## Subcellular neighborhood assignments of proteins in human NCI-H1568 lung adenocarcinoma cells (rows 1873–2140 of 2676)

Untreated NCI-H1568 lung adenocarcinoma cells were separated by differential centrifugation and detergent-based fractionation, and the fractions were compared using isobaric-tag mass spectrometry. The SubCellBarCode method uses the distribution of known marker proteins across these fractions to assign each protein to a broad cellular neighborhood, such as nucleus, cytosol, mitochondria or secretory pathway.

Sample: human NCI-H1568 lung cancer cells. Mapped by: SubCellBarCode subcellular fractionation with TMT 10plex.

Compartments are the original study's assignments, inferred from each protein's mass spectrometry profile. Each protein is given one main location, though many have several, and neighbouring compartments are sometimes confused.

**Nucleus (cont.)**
{"Gene": "POP7", "Protein": "Ribonuclease P protein subunit p20", "Note": ""}
{"Gene": "POT1", "Protein": "Protection of telomeres protein 1", "Note": ""}
{"Gene": "POU2F1", "Protein": "POU domain, class 2, transcription factor 1", "Note": ""}
{"Gene": "PPA2", "Protein": "Inorganic pyrophosphatase 2, mitochondrial", "Note": "UniProt gives mitochondrion"}
{"Gene": "PPIB", "Protein": "Peptidyl-prolyl cis-trans isomerase B", "Note": "UniProt gives virion and endoplasmic reticulum"}
{"Gene": "PPIC", "Protein": "Peptidyl-prolyl cis-trans isomerase C", "Note": "UniProt gives cytoplasm"}
{"Gene": "PPIF", "Protein": "Peptidyl-prolyl cis-trans isomerase F, mitochondrial", "Note": "UniProt gives mitochondrion"}
{"Gene": "PPIL2", "Protein": "RING-type E3 ubiquitin-protein ligase PPIL2", "Note": ""}
{"Gene": "PPIL4", "Protein": "Peptidyl-prolyl cis-trans isomerase-like 4", "Note": ""}
{"Gene": "PPL", "Protein": "Periplakin", "Note": "UniProt gives cell junction and desmosome"}
{"Gene": "PPM1G", "Protein": "Protein phosphatase 1G", "Note": "UniProt gives cytoplasm and membrane"}
{"Gene": "PPP1R18", "Protein": "Phostensin", "Note": "UniProt gives cytoplasm and cytoskeleton"}
{"Gene": "PPP1R26", "Protein": "Protein phosphatase 1 regulatory subunit 26", "Note": ""}
{"Gene": "PPP1R8", "Protein": "Nuclear inhibitor of protein phosphatase 1", "Note": ""}
{"Gene": "PPP1R9A", "Protein": "Neurabin-1", "Note": "UniProt gives cytoplasm and cytoskeleton"}
{"Gene": "PPP1R9B", "Protein": "Neurabin-2", "Note": ""}
{"Gene": "PPP4R2", "Protein": "Serine/threonine-protein phosphatase 4 regulatory subunit 2", "Note": ""}
{"Gene": "PPP4R3A", "Protein": "Serine/threonine-protein phosphatase 4 regulatory subunit 3A", "Note": ""}
{"Gene": "PPP4R3B", "Protein": "Serine/threonine-protein phosphatase 4 regulatory subunit 3B", "Note": ""}
{"Gene": "PPRC1", "Protein": "Peroxisome proliferator-activated receptor gamma coactivator-related protein 1", "Note": ""}
{"Gene": "PPT1", "Protein": "Palmitoyl-protein thioesterase 1", "Note": "UniProt gives lysosome and secreted"}
{"Gene": "PPWD1", "Protein": "Peptidylprolyl isomerase domain and WD repeat-containing protein 1", "Note": ""}
{"Gene": "PQBP1", "Protein": "Polyglutamine-binding protein 1", "Note": ""}
{"Gene": "PRC1", "Protein": "Protein regulator of cytokinesis 1", "Note": ""}
{"Gene": "PRCC", "Protein": "Proline-rich protein PRCC", "Note": ""}
{"Gene": "PRCP", "Protein": "Lysosomal Pro-X carboxypeptidase", "Note": "UniProt gives lysosome"}
{"Gene": "PRDM10", "Protein": "PR domain zinc finger protein 10", "Note": ""}
{"Gene": "PRDM11", "Protein": "PR domain-containing protein 11", "Note": ""}
{"Gene": "PRDM15", "Protein": "PR domain zinc finger protein 15", "Note": ""}
{"Gene": "PRDM2", "Protein": "PR domain zinc finger protein 2", "Note": ""}
{"Gene": "PRDX3", "Protein": "Thioredoxin-dependent peroxide reductase, mitochondrial", "Note": "UniProt gives mitochondrion and cytoplasm"}
{"Gene": "PRELID1", "Protein": "PRELI domain-containing protein 1, mitochondrial", "Note": "UniProt gives mitochondrion"}
{"Gene": "PREX1", "Protein": "Phosphatidylinositol 3,4,5-trisphosphate-dependent Rac exchanger 1 protein", "Note": "UniProt gives cytoplasm and cytosol"}
{"Gene": "PRIM1", "Protein": "DNA primase small subunit", "Note": ""}
{"Gene": "PRIM2", "Protein": "DNA primase large subunit", "Note": ""}
{"Gene": "PRKCSH", "Protein": "Glucosidase 2 subunit beta", "Note": "UniProt gives endoplasmic reticulum"}
{"Gene": "PRKDC", "Protein": "DNA-dependent protein kinase catalytic subunit", "Note": ""}
{"Gene": "PRKRA", "Protein": "Interferon-inducible double-stranded RNA-dependent protein kinase activator A", "Note": "UniProt gives cytoplasm and perinuclear region"}
{"Gene": "PRKRIP1", "Protein": "PRKR-interacting protein 1", "Note": ""}
{"Gene": "PRMT6", "Protein": "Protein arginine N-methyltransferase 6", "Note": ""}
{"Gene": "PRPF18", "Protein": "Pre-mRNA-splicing factor 18", "Note": ""}
{"Gene": "PRPF19", "Protein": "Pre-mRNA-processing factor 19", "Note": ""}
{"Gene": "PRPF3", "Protein": "U4/U6 small nuclear ribonucleoprotein Prp3", "Note": ""}
{"Gene": "PRPF31", "Protein": "U4/U6 small nuclear ribonucleoprotein Prp31", "Note": ""}
{"Gene": "PRPF38A", "Protein": "Pre-mRNA-splicing factor 38A", "Note": ""}
{"Gene": "PRPF39", "Protein": "Pre-mRNA-processing factor 39", "Note": ""}
{"Gene": "PRPF4", "Protein": "U4/U6 small nuclear ribonucleoprotein Prp4", "Note": ""}
{"Gene": "PRPF40A", "Protein": "Pre-mRNA-processing factor 40 homolog A", "Note": ""}
{"Gene": "PRPF40B", "Protein": "Pre-mRNA-processing factor 40 homolog B", "Note": ""}
{"Gene": "PRPF6", "Protein": "Pre-mRNA-processing factor 6", "Note": ""}
{"Gene": "PRPF8", "Protein": "Pre-mRNA-processing-splicing factor 8", "Note": ""}
{"Gene": "PRR12", "Protein": "Proline-rich protein 12", "Note": ""}
{"Gene": "PRR14L", "Protein": "Protein PRR14L", "Note": ""}
{"Gene": "PRR15L", "Protein": "Proline-rich protein 15-like protein", "Note": ""}
{"Gene": "PRRC2A", "Protein": "Protein PRRC2A", "Note": ""}
{"Gene": "PRRC2B", "Protein": "Protein PRRC2B", "Note": ""}
{"Gene": "PRRC2C", "Protein": "Protein PRRC2C", "Note": "UniProt gives cytoplasm and stress granule"}
{"Gene": "PSG3", "Protein": "Pregnancy-specific beta-1-glycoprotein 3", "Note": "UniProt gives secreted"}
{"Gene": "PSG9", "Protein": "Pregnancy-specific beta-1-glycoprotein 9", "Note": "UniProt gives secreted"}
{"Gene": "PSMC3IP", "Protein": "Homologous-pairing protein 2 homolog", "Note": ""}
{"Gene": "PSME3", "Protein": "Proteasome activator complex subunit 3", "Note": ""}
{"Gene": "PSPC1", "Protein": "Paraspeckle component 1", "Note": ""}
{"Gene": "PTBP1", "Protein": "Polypyrimidine tract-binding protein 1", "Note": ""}
{"Gene": "PTBP2", "Protein": "Polypyrimidine tract-binding protein 2", "Note": ""}
{"Gene": "PTMA", "Protein": "Prothymosin alpha", "Note": ""}
{"Gene": "PTMS", "Protein": "Parathymosin", "Note": ""}
{"Gene": "PTPN2", "Protein": "Tyrosine-protein phosphatase non-receptor type 2", "Note": ""}
{"Gene": "PTRH1", "Protein": "Peptidyl-tRNA hydrolase", "Note": ""}
{"Gene": "PUF60", "Protein": "Poly(U)-binding-splicing factor PUF60", "Note": ""}
{"Gene": "PUM3", "Protein": "Pumilio homolog 3", "Note": ""}
{"Gene": "PURA", "Protein": "Transcriptional activator protein Pur-alpha", "Note": ""}
{"Gene": "PUS1", "Protein": "Pseudouridylate synthase 1 homolog", "Note": ""}
{"Gene": "PUS10", "Protein": "tRNA pseudouridine synthase Pus10", "Note": ""}
{"Gene": "PUS3", "Protein": "tRNA pseudouridine(38/39) synthase", "Note": ""}
{"Gene": "PUS7", "Protein": "Pseudouridylate synthase 7 homolog", "Note": ""}
{"Gene": "PWWP2B", "Protein": "PWWP domain-containing protein 2B", "Note": ""}
{"Gene": "PYCR1", "Protein": "Pyrroline-5-carboxylate reductase 1, mitochondrial", "Note": "UniProt gives mitochondrion"}
{"Gene": "PYCR2", "Protein": "Pyrroline-5-carboxylate reductase 2", "Note": "UniProt gives cytoplasm and mitochondrion"}
{"Gene": "PYGO2", "Protein": "Pygopus homolog 2", "Note": ""}
{"Gene": "PYURF", "Protein": "Protein preY, mitochondrial", "Note": "UniProt gives mitochondrion"}
{"Gene": "QKI", "Protein": "KH domain-containing RNA-binding protein QKI", "Note": ""}
{"Gene": "QPCT", "Protein": "Glutaminyl-peptide cyclotransferase", "Note": "UniProt gives secreted"}
{"Gene": "QRICH1", "Protein": "Transcriptional regulator QRICH1", "Note": ""}
{"Gene": "QRSL1", "Protein": "Glutamyl-tRNA(Gln) amidotransferase subunit A, mitochondrial", "Note": "UniProt gives mitochondrion"}
{"Gene": "QSER1", "Protein": "Glutamine and serine-rich protein 1", "Note": ""}
{"Gene": "RAB11FIP3", "Protein": "Rab11 family-interacting protein 3", "Note": "UniProt gives endosome membrane and recycling endosome membrane"}
{"Gene": "RAD18", "Protein": "E3 ubiquitin-protein ligase RAD18", "Note": ""}
{"Gene": "RAD21", "Protein": "Double-strand-break repair protein rad21 homolog", "Note": ""}
{"Gene": "RAD50", "Protein": "DNA repair protein RAD50", "Note": ""}
{"Gene": "RAD51AP1", "Protein": "RAD51-associated protein 1", "Note": ""}
{"Gene": "RAD52", "Protein": "DNA repair protein RAD52 homolog", "Note": ""}
{"Gene": "RAD54L2", "Protein": "Helicase ARIP4", "Note": ""}
{"Gene": "RAD9A", "Protein": "Cell cycle checkpoint control protein RAD9A", "Note": ""}
{"Gene": "RAI1", "Protein": "Retinoic acid-induced protein 1", "Note": ""}
{"Gene": "RALY", "Protein": "RNA-binding protein Raly", "Note": ""}
{"Gene": "RANBP3", "Protein": "Ran-binding protein 3", "Note": ""}
{"Gene": "RARA", "Protein": "Retinoic acid receptor alpha", "Note": ""}
{"Gene": "RASSF7", "Protein": "Ras association domain-containing protein 7", "Note": "UniProt gives cytoplasm and cytoskeleton"}
{"Gene": "RAVER1", "Protein": "Ribonucleoprotein PTB-binding 1", "Note": ""}
{"Gene": "RAVER2", "Protein": "Ribonucleoprotein PTB-binding 2", "Note": ""}
{"Gene": "RBBP4", "Protein": "Histone-binding protein RBBP4", "Note": ""}
{"Gene": "RBBP5", "Protein": "Retinoblastoma-binding protein 5", "Note": ""}
{"Gene": "RBBP6", "Protein": "E3 ubiquitin-protein ligase RBBP6", "Note": ""}
{"Gene": "RBBP7", "Protein": "Histone-binding protein RBBP7", "Note": ""}
{"Gene": "RBBP8", "Protein": "DNA endonuclease RBBP8", "Note": ""}
{"Gene": "RBBP8NL", "Protein": "RBBP8 N-terminal-like protein", "Note": ""}
{"Gene": "RBFOX2", "Protein": "RNA binding protein fox-1 homolog 2", "Note": ""}
{"Gene": "RBFOX3", "Protein": "RNA binding protein fox-1 homolog 3", "Note": ""}
{"Gene": "RBL2", "Protein": "Retinoblastoma-like protein 2", "Note": ""}
{"Gene": "RBM10", "Protein": "RNA-binding protein 10", "Note": ""}
{"Gene": "RBM12", "Protein": "RNA-binding protein 12", "Note": ""}
{"Gene": "RBM12B", "Protein": "RNA-binding protein 12B", "Note": ""}
{"Gene": "RBM15", "Protein": "RNA-binding protein 15", "Note": ""}
{"Gene": "RBM17", "Protein": "Splicing factor 45", "Note": ""}
{"Gene": "RBM18", "Protein": "Probable RNA-binding protein 18", "Note": ""}
{"Gene": "RBM19", "Protein": "Probable RNA-binding protein 19", "Note": ""}
{"Gene": "RBM22", "Protein": "Pre-mRNA-splicing factor RBM22", "Note": ""}
{"Gene": "RBM25", "Protein": "RNA-binding protein 25", "Note": ""}
{"Gene": "RBM26", "Protein": "RNA-binding protein 26", "Note": ""}
{"Gene": "RBM27", "Protein": "RNA-binding protein 27", "Note": ""}
{"Gene": "RBM28", "Protein": "RNA-binding protein 28", "Note": ""}
{"Gene": "RBM33", "Protein": "RNA-binding protein 33", "Note": ""}
{"Gene": "RBM34", "Protein": "RNA-binding protein 34", "Note": ""}
{"Gene": "RBM41", "Protein": "RNA-binding protein 41", "Note": ""}
{"Gene": "RBM42", "Protein": "RNA-binding protein 42", "Note": ""}
{"Gene": "RBM4B", "Protein": "RNA-binding protein 4B", "Note": ""}
{"Gene": "RBM8A", "Protein": "RNA-binding protein 8A", "Note": ""}
{"Gene": "RBMX", "Protein": "RNA-binding motif protein, X chromosome", "Note": ""}
{"Gene": "RBMX2", "Protein": "RNA-binding motif protein, X-linked 2", "Note": ""}
{"Gene": "RBMXL1", "Protein": "RNA binding motif protein, X-linked-like-1", "Note": ""}
{"Gene": "RBPJ", "Protein": "Recombining binding protein suppressor of hairless", "Note": ""}
{"Gene": "RC3H1", "Protein": "Roquin-1", "Note": "UniProt gives cytoplasm and p-body"}
{"Gene": "RCC1", "Protein": "Regulator of chromosome condensation", "Note": ""}
{"Gene": "RCC1L", "Protein": "RCC1-like G exchanging factor-like protein", "Note": "UniProt gives mitochondrion"}
{"Gene": "RCC2", "Protein": "Protein RCC2", "Note": ""}
{"Gene": "RCL1", "Protein": "RNA 3'-terminal phosphate cyclase-like protein", "Note": ""}
{"Gene": "RCN1", "Protein": "Reticulocalbin-1", "Note": "UniProt gives endoplasmic reticulum"}
{"Gene": "RCN3", "Protein": "Reticulocalbin-3", "Note": "UniProt gives endoplasmic reticulum"}
{"Gene": "RCOR1", "Protein": "REST corepressor 1", "Note": ""}
{"Gene": "RCOR3", "Protein": "REST corepressor 3", "Note": ""}
{"Gene": "RECQL", "Protein": "ATP-dependent DNA helicase Q1", "Note": ""}
{"Gene": "RECQL5", "Protein": "ATP-dependent DNA helicase Q5", "Note": ""}
{"Gene": "RERE", "Protein": "Arginine-glutamic acid dipeptide repeats protein", "Note": ""}
{"Gene": "REST", "Protein": "RE1-silencing transcription factor", "Note": ""}
{"Gene": "REXO4", "Protein": "RNA exonuclease 4", "Note": ""}
{"Gene": "REXO5", "Protein": "RNA exonuclease 5", "Note": ""}
{"Gene": "RFWD2", "Protein": "E3 ubiquitin-protein ligase COP1", "Note": ""}
{"Gene": "RFX1", "Protein": "MHC class II regulatory factor RFX1", "Note": ""}
{"Gene": "RFX3", "Protein": "Transcription factor RFX3", "Note": ""}
{"Gene": "RFX7", "Protein": "DNA-binding protein RFX7", "Note": ""}
{"Gene": "RFXAP", "Protein": "Regulatory factor X-associated protein", "Note": ""}
{"Gene": "RIF1", "Protein": "Telomere-associated protein RIF1", "Note": ""}
{"Gene": "RIOX2", "Protein": "Ribosomal oxygenase 2", "Note": ""}
{"Gene": "RLF", "Protein": "Zinc finger protein Rlf", "Note": ""}
{"Gene": "RMDN1", "Protein": "Regulator of microtubule dynamics protein 1", "Note": "UniProt gives cytoplasm and cytoskeleton"}
{"Gene": "RMI1", "Protein": "RecQ-mediated genome instability protein 1", "Note": ""}
{"Gene": "RNASEH1", "Protein": "Ribonuclease H1", "Note": "UniProt gives cytoplasm"}
{"Gene": "RNASEH2A", "Protein": "Ribonuclease H2 subunit A", "Note": ""}
{"Gene": "RNASEH2B", "Protein": "Ribonuclease H2 subunit B", "Note": ""}
{"Gene": "RNASEH2C", "Protein": "Ribonuclease H2 subunit C", "Note": ""}
{"Gene": "RNASET2", "Protein": "Ribonuclease T2", "Note": "UniProt gives secreted and lysosome"}
{"Gene": "RNF111", "Protein": "E3 ubiquitin-protein ligase Arkadia", "Note": ""}
{"Gene": "RNF113A", "Protein": "E3 ubiquitin-protein ligase RNF113A", "Note": ""}
{"Gene": "RNF114", "Protein": "E3 ubiquitin-protein ligase RNF114", "Note": ""}
{"Gene": "RNF138", "Protein": "E3 ubiquitin-protein ligase RNF138", "Note": ""}
{"Gene": "RNF20", "Protein": "E3 ubiquitin-protein ligase BRE1A", "Note": ""}
{"Gene": "RNF216", "Protein": "E3 ubiquitin-protein ligase RNF216", "Note": "UniProt gives cytoplasm and cytoplasmic vesicle"}
{"Gene": "RNF220", "Protein": "E3 ubiquitin-protein ligase RNF220", "Note": ""}
{"Gene": "RNF4", "Protein": "E3 ubiquitin-protein ligase RNF4", "Note": ""}
{"Gene": "RNF40", "Protein": "E3 ubiquitin-protein ligase BRE1B", "Note": ""}
{"Gene": "RNF8", "Protein": "E3 ubiquitin-protein ligase RNF8", "Note": ""}
{"Gene": "RNMT", "Protein": "mRNA cap guanine-N(7) methyltransferase", "Note": ""}
{"Gene": "RNPC3", "Protein": "RNA-binding region-containing protein 3", "Note": ""}
{"Gene": "RNPS1", "Protein": "RNA-binding protein with serine-rich domain 1", "Note": ""}
{"Gene": "RPA1", "Protein": "Replication protein A 70 kDa DNA-binding subunit", "Note": ""}
{"Gene": "RPA2", "Protein": "Replication protein A 32 kDa subunit", "Note": ""}
{"Gene": "RPA3", "Protein": "Replication protein A 14 kDa subunit", "Note": ""}
{"Gene": "RPAIN", "Protein": "RPA-interacting protein", "Note": ""}
{"Gene": "RPF1", "Protein": "Ribosome production factor 1", "Note": ""}
{"Gene": "RPF2", "Protein": "Ribosome production factor 2 homolog", "Note": ""}
{"Gene": "RPL10", "Protein": "Large ribosomal subunit protein uL16", "Note": "UniProt gives cytoplasm"}
{"Gene": "RPL10A", "Protein": "Large ribosomal subunit protein uL1", "Note": "UniProt gives cytoplasm"}
{"Gene": "RPL11", "Protein": "Large ribosomal subunit protein uL5", "Note": ""}
{"Gene": "RPL12", "Protein": "Large ribosomal subunit protein uL11", "Note": "UniProt gives cytoplasm"}
{"Gene": "RPL13", "Protein": "Large ribosomal subunit protein eL13", "Note": "UniProt gives cytoplasm"}
{"Gene": "RPL13A", "Protein": "Large ribosomal subunit protein uL13", "Note": "UniProt gives cytoplasm"}
{"Gene": "RPL14", "Protein": "Large ribosomal subunit protein eL14", "Note": "UniProt gives cytoplasm"}
{"Gene": "RPL15", "Protein": "Large ribosomal subunit protein eL15", "Note": "UniProt gives cytoplasm"}
{"Gene": "RPL18", "Protein": "Large ribosomal subunit protein eL18", "Note": "UniProt gives cytoplasm and cytosol"}
{"Gene": "RPL18A", "Protein": "Large ribosomal subunit protein eL20", "Note": "UniProt gives cytoplasm"}
{"Gene": "RPL19", "Protein": "Large ribosomal subunit protein eL19", "Note": "UniProt gives cytoplasm"}
{"Gene": "RPL21", "Protein": "Large ribosomal subunit protein eL21", "Note": "UniProt gives cytoplasm and cytosol"}
{"Gene": "RPL22", "Protein": "Large ribosomal subunit protein eL22", "Note": "UniProt gives cytoplasm"}
{"Gene": "RPL22L1", "Protein": "Ribosomal protein eL22-like", "Note": ""}
{"Gene": "RPL23A", "Protein": "Large ribosomal subunit protein uL23", "Note": ""}
{"Gene": "RPL24", "Protein": "Large ribosomal subunit protein eL24", "Note": "UniProt gives cytoplasm"}
{"Gene": "RPL27", "Protein": "Large ribosomal subunit protein eL27", "Note": "UniProt gives cytoplasm and cytosol"}
{"Gene": "RPL27A", "Protein": "Large ribosomal subunit protein uL15", "Note": "UniProt gives cytoplasm"}
{"Gene": "RPL28", "Protein": "Large ribosomal subunit protein eL28", "Note": "UniProt gives cytoplasm"}
{"Gene": "RPL29", "Protein": "Large ribosomal subunit protein eL29", "Note": "UniProt gives cytoplasm"}
{"Gene": "RPL3", "Protein": "Large ribosomal subunit protein uL3", "Note": ""}
{"Gene": "RPL30", "Protein": "Large ribosomal subunit protein eL30", "Note": "UniProt gives cytoplasm"}
{"Gene": "RPL31", "Protein": "Large ribosomal subunit protein eL31", "Note": "UniProt gives cytoplasm"}
{"Gene": "RPL32", "Protein": "Large ribosomal subunit protein eL32", "Note": "UniProt gives cytoplasm"}
{"Gene": "RPL34", "Protein": "Large ribosomal subunit protein eL34", "Note": "UniProt gives cytoplasm and cytosol"}
{"Gene": "RPL35", "Protein": "Large ribosomal subunit protein uL29", "Note": "UniProt gives cytoplasm"}
{"Gene": "RPL35A", "Protein": "Large ribosomal subunit protein eL33", "Note": "UniProt gives cytoplasm"}
{"Gene": "RPL37", "Protein": "Large ribosomal subunit protein eL37", "Note": "UniProt gives cytoplasm"}
{"Gene": "RPL37A", "Protein": "Large ribosomal subunit protein eL43", "Note": "UniProt gives cytoplasm"}
{"Gene": "RPL3L", "Protein": "Ribosomal protein uL3-like", "Note": ""}
{"Gene": "RPL4", "Protein": "Large ribosomal subunit protein uL4", "Note": "UniProt gives cytoplasm"}
{"Gene": "RPL6", "Protein": "Large ribosomal subunit protein eL6", "Note": "UniProt gives cytoplasm and cytosol"}
{"Gene": "RPL7", "Protein": "Large ribosomal subunit protein uL30", "Note": "UniProt gives cytoplasm"}
{"Gene": "RPL7A", "Protein": "Large ribosomal subunit protein eL8", "Note": "UniProt gives cytoplasm"}
{"Gene": "RPL7L1", "Protein": "Ribosomal protein uL30-like", "Note": ""}
{"Gene": "RPL8", "Protein": "Large ribosomal subunit protein uL2", "Note": "UniProt gives cytoplasm"}
{"Gene": "RPL9", "Protein": "Large ribosomal subunit protein uL6", "Note": ""}
{"Gene": "RPLP0", "Protein": "Large ribosomal subunit protein uL10", "Note": ""}
{"Gene": "RPLP1", "Protein": "Large ribosomal subunit protein P1", "Note": ""}
{"Gene": "RPLP2", "Protein": "Large ribosomal subunit protein P2", "Note": ""}
{"Gene": "RPP14", "Protein": "Ribonuclease P protein subunit p14", "Note": ""}
{"Gene": "RPP25", "Protein": "Ribonuclease P protein subunit p25", "Note": ""}
{"Gene": "RPP25L", "Protein": "Ribonuclease P protein subunit p25-like protein", "Note": ""}
{"Gene": "RPP30", "Protein": "Ribonuclease P protein subunit p30", "Note": ""}
{"Gene": "RPP38", "Protein": "Ribonuclease P protein subunit p38", "Note": ""}
{"Gene": "RPP40", "Protein": "Ribonuclease P protein subunit p40", "Note": ""}
{"Gene": "RPRD1A", "Protein": "Regulation of nuclear pre-mRNA domain-containing protein 1A", "Note": ""}
{"Gene": "RPRD1B", "Protein": "Regulation of nuclear pre-mRNA domain-containing protein 1B", "Note": ""}
{"Gene": "RPRD2", "Protein": "Regulation of nuclear pre-mRNA domain-containing protein 2", "Note": ""}
{"Gene": "RPS11", "Protein": "Small ribosomal subunit protein uS17", "Note": ""}
{"Gene": "RPS13", "Protein": "Small ribosomal subunit protein uS15", "Note": ""}
{"Gene": "RPS14", "Protein": "Small ribosomal subunit protein uS11", "Note": ""}
{"Gene": "RPS15", "Protein": "Small ribosomal subunit protein uS19", "Note": "UniProt gives cytoplasm"}
{"Gene": "RPS16", "Protein": "Small ribosomal subunit protein uS9", "Note": ""}
{"Gene": "RPS17", "Protein": "Small ribosomal subunit protein eS17", "Note": ""}
{"Gene": "RPS18", "Protein": "Small ribosomal subunit protein uS13", "Note": "UniProt gives cytoplasm"}
{"Gene": "RPS19", "Protein": "Small ribosomal subunit protein eS19", "Note": ""}
{"Gene": "RPS21", "Protein": "Small ribosomal subunit protein eS21", "Note": "UniProt gives cytoplasm and cytosol"}
{"Gene": "RPS24", "Protein": "Small ribosomal subunit protein eS24", "Note": ""}
{"Gene": "RPS3A", "Protein": "Small ribosomal subunit protein eS1", "Note": ""}
{"Gene": "RPS6", "Protein": "Small ribosomal subunit protein eS6", "Note": ""}
{"Gene": "RPS7", "Protein": "Small ribosomal subunit protein eS7", "Note": ""}
{"Gene": "RPS8", "Protein": "Small ribosomal subunit protein eS8", "Note": ""}
{"Gene": "RPUSD2", "Protein": "Pseudouridylate synthase RPUSD2", "Note": ""}
{"Gene": "RRP1", "Protein": "Ribosomal RNA processing protein 1 homolog A", "Note": ""}
{"Gene": "RRP12", "Protein": "RRP12-like protein", "Note": ""}
{"Gene": "RRP15", "Protein": "RRP15-like protein", "Note": ""}
{"Gene": "RRP1B", "Protein": "Ribosomal RNA processing protein 1 homolog B", "Note": ""}
{"Gene": "RRP36", "Protein": "Ribosomal RNA processing protein 36 homolog", "Note": ""}
{"Gene": "RRP7A", "Protein": "Ribosomal RNA-processing protein 7 homolog A", "Note": ""}
{"Gene": "RRP8", "Protein": "Ribosomal RNA-processing protein 8", "Note": ""}
{"Gene": "RRP9", "Protein": "U3 small nucleolar RNA-interacting protein 2", "Note": ""}
{"Gene": "RRS1", "Protein": "Ribosome biogenesis regulatory protein homolog", "Note": ""}
{"Gene": "RSBN1", "Protein": "Lysine-specific demethylase 9", "Note": ""}
{"Gene": "RSBN1L", "Protein": "Lysine-specific demethylase RSBN1L", "Note": ""}
{"Gene": "RSL1D1", "Protein": "Ribosomal L1 domain-containing protein 1", "Note": ""}
{"Gene": "RSL24D1", "Protein": "Probable ribosome biogenesis protein RLP24", "Note": ""}
{"Gene": "RSRC1", "Protein": "Serine/Arginine-related protein 53", "Note": ""}
{"Gene": "RSRC2", "Protein": "Arginine/serine-rich coiled-coil protein 2", "Note": ""}
{"Gene": "RTCB", "Protein": "RNA-splicing ligase RtcB homolog", "Note": ""}
{"Gene": "RTF1", "Protein": "RNA polymerase-associated protein RTF1 homolog", "Note": ""}
{"Gene": "RTN4IP1", "Protein": "NAD(P)H oxidoreductase RTN4IP1, mitochondrial", "Note": "UniProt gives mitochondrion"}
{"Gene": "RXRA", "Protein": "Retinoic acid receptor RXR-alpha", "Note": ""}
{"Gene": "RXRB", "Protein": "Retinoic acid receptor RXR-beta", "Note": ""}
{"Gene": "RYBP", "Protein": "RING1 and YY1-binding protein", "Note": ""}
{"Gene": "S100PBP", "Protein": "S100P-binding protein", "Note": ""}
{"Gene": "SAAL1", "Protein": "Protein SAAL1", "Note": ""}
{"Gene": "SAE1", "Protein": "SUMO-activating enzyme subunit 1", "Note": ""}